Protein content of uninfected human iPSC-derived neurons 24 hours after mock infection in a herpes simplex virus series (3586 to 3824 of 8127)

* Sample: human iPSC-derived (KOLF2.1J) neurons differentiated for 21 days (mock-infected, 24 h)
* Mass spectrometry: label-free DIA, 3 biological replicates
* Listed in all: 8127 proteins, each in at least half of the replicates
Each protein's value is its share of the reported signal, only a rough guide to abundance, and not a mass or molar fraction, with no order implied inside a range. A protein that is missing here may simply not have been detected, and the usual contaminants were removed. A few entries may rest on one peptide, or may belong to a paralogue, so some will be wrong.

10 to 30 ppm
* ABHD17B (Alpha/beta hydrolase domain-containing protein 17B)
* ABRAXAS2 (BRISC complex subunit Abraxas 2)
* ACOX1 (Peroxisomal acyl-coenzyme A oxidase 1)
* ACTN2 (Alpha-actinin-2)
* ACVR2A/ACVR2B (Activin receptor type-2A)
* ADSS1 (Adenylosuccinate synthetase isozyme 1)
* AGPAT5 (1-acyl-sn-glycerol-3-phosphate acyltransferase epsilon)
* AIG1 (Androgen-induced gene 1 protein)
* ALG3 (Dol-P-Man:Man(5)GlcNAc(2)-PP-Dol alpha-1,3-mannosyltransferase)
* ALK (ALK tyrosine kinase receptor)
* ANAPC7 (Anaphase-promoting complex subunit 7)
* ANOS1 (Anosmin-1)
* AP4S1 (AP-4 complex subunit sigma-1)
* ARFGEF2 (Brefeldin A-inhibited guanine nucleotide-exchange protein 2)
* ARHGAP39 (Rho GTPase-activating protein 39)
* ARL10 (ADP-ribosylation factor-like protein 10)
* ARPC1B (Actin-related protein 2/3 complex subunit 1B)
* ASH2L (Set1/Ash2 histone methyltransferase complex subunit ASH2)
* ASL (Argininosuccinate lyase)
* B3GALT6 (Beta-1,3-galactosyltransferase 6)
* BACE1 (Beta-secretase 1)
* BOP1 (Ribosome biogenesis protein BOP1)
* BRCC3 (Lys-63-specific deubiquitinase BRCC36)
* BTF3 (Transcription factor BTF3)
* CA11 (Carbonic anhydrase-related protein 11)
* CASKIN1 (Caskin-1)
* CCDC134 (Coiled-coil domain-containing protein 134)
* CCNYL1 (Cyclin-Y-like protein 1)
* CCS (Copper chaperone for superoxide dismutase)
* CDK1 (Cyclin-dependent kinase 1)
* CDK6 (Cyclin-dependent kinase 6)
* CELF2 (CUGBP Elav-like family member 2)
* CEMIP2 (Cell surface hyaluronidase CEMIP2)
* CHTOP (Chromatin target of PRMT1 protein)
* CLCN5 (H(+)/Cl(-) exchange transporter 5)
* CLIP1 (CAP-Gly domain-containing linker protein 1)
* CNOT7 (CCR4-NOT transcription complex subunit 7)
* COCH (Cochlin)
* COMMD2 (COMM domain-containing protein 2)
* COMMD4 (COMM domain-containing protein 4)
* COMMD5 (COMM domain-containing protein 5)
* CREG1 (Protein CREG1)
* CRTC1 (CREB-regulated transcription coactivator 1)
* CSNK1G1 (Casein kinase I isoform gamma-1)
* CTCF (Transcriptional repressor CTCF)
* CTDNEP1 (CTD nuclear envelope phosphatase 1)
* CTSA (Lysosomal protective protein)
* CWC27 (Spliceosome-associated protein CWC27 homolog)
* CYBC1 (Cytochrome b-245 chaperone 1)
* CYP4X1 (Cytochrome P450 4X1)
* D2HGDH (D-2-hydroxyglutarate dehydrogenase, mitochondrial)
* DAGLB (Diacylglycerol lipase-beta)
* DBI (Acyl-CoA-binding protein)
* DCC (Netrin receptor DCC)
* DCPS (m7GpppX diphosphatase)
* DDHD1 (Phospholipase DDHD1)
* DDX20 (Probable ATP-dependent RNA helicase DDX20)
* DDX47 (Probable ATP-dependent RNA helicase DDX47)
* DDX54 (ATP-dependent RNA helicase DDX54)
* DENND10/DENND10P1 (DENN domain-containing protein 10)
* DHX16 (Pre-mRNA-splicing factor ATP-dependent RNA helicase DHX16)
* DMAC2L (ATP synthase subunit s, mitochondrial)
* DPF2/DPF1/KAT6B/… (Zinc finger protein ubi-d4)
* DPP9 (Dipeptidyl peptidase 9)
* DR1 (Protein Dr1)
* EBF3/EBF4/EBF1 (Transcription factor COE3)
* ECHDC1 (Ethylmalonyl-CoA decarboxylase)
* EIF4ENIF1 (Eukaryotic translation initiation factor 4E transporter)
* ELP2 (Elongator complex protein 2)
* EPN1 (Epsin-1)
* EPN2 (Epsin-2)
* ERCC2 (General transcription and DNA repair factor IIH helicase subunit XPD)
* ESRRB (Steroid hormone receptor ERR2)
* EXOSC2 (Exosome complex component RRP4)
* FADS1 (Acyl-CoA (8-3)-desaturase)
* FAM50A (Protein FAM50A)
* FARS2 (Phenylalanine--tRNA ligase, mitochondrial)
* FER/FES (Tyrosine-protein kinase Fer)
* FERRY3 (Ferry endosomal RAB5 effector complex subunit 3)
* FHIT (Bis(5'-adenosyl)-triphosphatase)
* FKBP5 (Peptidyl-prolyl cis-trans isomerase FKBP5)
* FKBP7 (Peptidyl-prolyl cis-trans isomerase FKBP7)
* FNDC3A (Fibronectin type-III domain-containing protein 3A)
* FUBP3 (Far upstream element-binding protein 3)
* FUNDC1 (FUN14 domain-containing protein 1)
* GCA (Grancalcin)
* GFOD2 (Glucose-fructose oxidoreductase domain-containing protein 2)
* GLIPR2 (Golgi-associated plant pathogenesis-related protein 1)
* GNAL (Guanine nucleotide-binding protein G(olf) subunit alpha)
* GOLGA3 (Golgin subfamily A member 3)
* GOSR2 (Golgi SNAP receptor complex member 2)
* GPM6B (Neuronal membrane glycoprotein M6-b)
* GRAMD1A (Protein Aster-A)
* GSTK1 (Glutathione S-transferase kappa 1)
* GTF3C3 (General transcription factor 3C polypeptide 3)
* HEXB (Beta-hexosaminidase subunit beta)
* HK2 (Hexokinase-2)
* HLA-B/HLA-A (HLA class I histocompatibility antigen, B alpha chain)
* HLCS (Biotin--protein ligase)
* HMGN2/HMGN4 (Non-histone chromosomal protein HMG-17)
* HS1BP3 (HCLS1-binding protein 3)
* HSPA1B/HSPA1L/HSPA1A (Heat shock 70 kDa protein 1B)
* ICMT (Protein-S-isoprenylcysteine O-methyltransferase)
* IGF1R (Insulin-like growth factor 1 receptor)
* INTS11 (Integrator complex subunit 11)
* IPO8 (Importin-8)
* ITGA3 (Integrin alpha-3)
* KLHL9/KLHL13 (Kelch-like protein 9)
* KYAT1 (Kynurenine--oxoglutarate transaminase 1)
* LACTB (Serine beta-lactamase-like protein LACTB, mitochondrial)
* LARP7 (La-related protein 7)
* LGMN (Legumain)
* LIMK1 (LIM domain kinase 1)
* LIMS1 (LIM and senescent cell antigen-like-containing domain protein 1)
* LRCH2 (Leucine-rich repeat and calponin homology domain-containing protein 2)
* M6PR (Cation-dependent mannose-6-phosphate receptor)
* MAGED4 (Melanoma-associated antigen D4)
* MAGI2 (Membrane-associated guanylate kinase, WW and PDZ domain-containing protein 2)
* MAP7D3 (MAP7 domain-containing protein 3)
* MARS2 (Methionine--tRNA ligase, mitochondrial)
* MBD3 (Methyl-CpG-binding domain protein 3)
* Mgu (Uroporphyrinogen-III synthase)
* MPP1 (55 kDa erythrocyte membrane protein)
* MPPED2 (Metallophosphoesterase MPPED2)
* MRPL27 (Large ribosomal subunit protein bL27m)
* MRPL43 (Large ribosomal subunit protein mL43)
* MRPS21 (Small ribosomal subunit protein bS21m)
* MRPS24 (Small ribosomal subunit protein uS3m)
* MRPS26 (Small ribosomal subunit protein mS26)
* MRS2 (Magnesium transporter MRS2 homolog, mitochondrial)
* MTHFR (Methylenetetrahydrofolate reductase (NADPH))
* MTMR3 (Phosphatidylinositol-3,5-bisphosphate 3-phosphatase MTMR3)
* MTR (Methionine synthase)
* NAA40 (N-alpha-acetyltransferase 40)
* NADK2 (NAD kinase 2, mitochondrial)
* NAGLU (Alpha-N-acetylglucosaminidase)
* NCBP3 (Nuclear cap-binding protein subunit 3)
* NEB/NEBL (Nebulin)
* NEC1 (Nuclear egress protein 1) from Varicella-zoster virus
* NELFE (Negative elongation factor E)
* NFS1 (Cysteine desulfurase)
* NHEJ1 (Non-homologous end-joining factor 1)
* NIBAN2 (Protein Niban 2)
* NIPA1 (Magnesium transporter NIPA1)
* NLGN3 (Neuroligin-3)
* NMD3 (60S ribosomal export protein NMD3)
* NR6A1 (Nuclear receptor subfamily 6 group A member 1)
* NSA2 (Ribosome biogenesis protein NSA2 homolog)
* OCIAD1 (OCIA domain-containing protein 1)
* OPTN (Optineurin)
* OSBPL1A (Oxysterol-binding protein-related protein 1)
* OTUD6B (Deubiquitinase OTUD6B)
* PAF1 (RNA polymerase II-associated factor 1 homolog)
* PALS2 (Protein PALS2)
* PAM (Peptidyl-glycine alpha-amidating monooxygenase)
* PDCL3 (Phosducin-like protein 3)
* PDK3 ([Pyruvate dehydrogenase (acetyl-transferring)] kinase isozyme 3, mitochondrial)
* PDZRN3 (E3 ubiquitin-protein ligase PDZRN3)
* PFDN2 (Prefoldin subunit 2)
* PGBD5 (PiggyBac transposable element-derived protein 5)
* PGM2 (Phosphopentomutase)
* PHAF1 (Phagosome assembly factor 1)
* PHC2 (Polyhomeotic-like protein 2)
* PIK3C3 (Phosphatidylinositol 3-kinase catalytic subunit type 3)
* PKLR (Pyruvate kinase PKLR)
* PNKP (Bifunctional polynucleotide phosphatase/kinase)
* PNO1 (RNA-binding protein PNO1)
* POLB (DNA polymerase beta)
* POLR2H (DNA-directed RNA polymerases I, II, and III subunit RPABC3)
* POLR2I (DNA-directed RNA polymerase II subunit RPB9)
* POLR2L (DNA-directed RNA polymerases I, II, and III subunit RPABC5)
* POP1 (Ribonucleases P/MRP protein subunit POP1)
* PPP1R10 (Serine/threonine-protein phosphatase 1 regulatory subunit 10)
* PPP3R1 (Calcineurin subunit B type 1)
* PSMG2 (Proteasome assembly chaperone 2)
* PTPN12 (Tyrosine-protein phosphatase non-receptor type 12)
* PTPRO (Receptor-type tyrosine-protein phosphatase O)
* PVR (Poliovirus receptor)
* RAB24 (Ras-related protein Rab-24)
* RANBP3 (Ran-binding protein 3)
* RB1CC1 (RB1-inducible coiled-coil protein 1)
* RBM15B (Putative RNA-binding protein 15B)
* RBM22 (Pre-mRNA-splicing factor RBM22)
* RNF123 (E3 ubiquitin-protein ligase RNF123)
* RNF25 (E3 ubiquitin-protein ligase RNF25)
* RPAP3 (RNA polymerase II-associated protein 3)
* RPP40 (Ribonuclease P protein subunit p40)
* RSBN1 (Lysine-specific demethylase 9)
* RUFY1 (RUN and FYVE domain-containing protein 1)
* SAT2 (Thialysine N-epsilon-acetyltransferase)
* SCFD2 (Sec1 family domain-containing protein 2)
* SCO1 (Protein SCO1 homolog, mitochondrial)
* SEC61G (Protein transport protein Sec61 subunit gamma)
* SEH1L (Nucleoporin SEH1)
* SELENOF (Selenoprotein F)
* SEMA7A (Semaphorin-7A)
* SH3GL2 (Endophilin-A1)
* SIPA1L2 (Signal-induced proliferation-associated 1-like protein 2)
* SIRT5 (NAD-dependent protein deacylase sirtuin-5, mitochondrial)
* SLC25A36 (Solute carrier family 25 member 36)
* SLC35F1 (Solute carrier family 35 member F1)
* SLIT1 (Slit homolog 1 protein)
* SMARCAD1 (SWI/SNF-related matrix-associated actin-dependent regulator of chromatin subfamily A containing DEAD/H box 1)
* SMPD3 (Sphingomyelin phosphodiesterase 3)
* SPNS1 (Protein spinster homolog 1)
* SPRYD7 (SPRY domain-containing protein 7)
* SRCAP (Helicase SRCAP)
* STAT5B (Signal transducer and activator of transcription 5B)
* STON2 (Stonin-2)
* SUCLG2 (Succinate--CoA ligase [GDP-forming] subunit beta, mitochondrial)
* SUPT6H (Transcription elongation factor SPT6)
* SV2B (Synaptic vesicle glycoprotein 2B)
* SV2C (Synaptic vesicle glycoprotein 2C)
* SYVN1 (E3 ubiquitin-protein ligase synoviolin)
* TAGLN2 (Transgelin-2)
* TBC1D4 (TBC1 domain family member 4)
* TIMM21 (Mitochondrial import inner membrane translocase subunit Tim21)
* TIMMDC1 (Complex I assembly factor TIMMDC1, mitochondrial)
* TMSB15B/TMSB15A (Thymosin beta-15B)
* TMTC3 (Protein O-mannosyl-transferase TMTC3)
* TOMM34 (Mitochondrial import receptor subunit TOM34)
* TRAPPC8 (Trafficking protein particle complex subunit 8)
* TRIM21 (E3 ubiquitin-protein ligase TRIM21)
* TRIP12 (E3 ubiquitin-protein ligase TRIP12)
* TRUB1 (Pseudouridylate synthase TRUB1)
* TSNAX (Translin-associated protein X)
* UTP20 (Small subunit processome component 20 homolog)
* VEZT (Vezatin)
* WASH2P/WASH3P/WASHC1 (WAS protein family homolog 2)
* WASH6P/WASH4P/WASH2P/… (WAS protein family homolog 6)
* WDR6 (tRNA (34-2'-O)-methyltransferase regulator WDR6)
* WNK3 (Serine/threonine-protein kinase WNK3)
* WRNIP1 (ATPase WRNIP1)
* XRN1 (5'-3' exoribonuclease 1)
* YIF1A (Protein YIF1A)
* YIPF3 (Protein YIPF3)
* ZC3HC1 (Zinc finger C3HC-type protein 1)
* ZDHHC17 (Palmitoyltransferase ZDHHC17)
* ZMYND8 (MYND-type zinc finger-containing chromatin reader ZMYND8)